**XP_020942944.1 MICOS complex subunit MIC60 isoform X5 in Sus scrofa**

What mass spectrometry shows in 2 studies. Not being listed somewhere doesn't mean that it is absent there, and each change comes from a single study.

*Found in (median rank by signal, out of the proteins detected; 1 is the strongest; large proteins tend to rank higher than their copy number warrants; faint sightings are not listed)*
- heart | no. 120 of 900 (1 study)
- skeletal muscle (thigh) | no. 200 of 1700 (1 study)
- skeletal muscle (upper arm) | no. 220 of 1600 (1 study)

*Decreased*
- DMD exon 52 deletion vs wild type, younger than 1 week [skeletal muscle of domestic pigs]: 1.9× (n=4)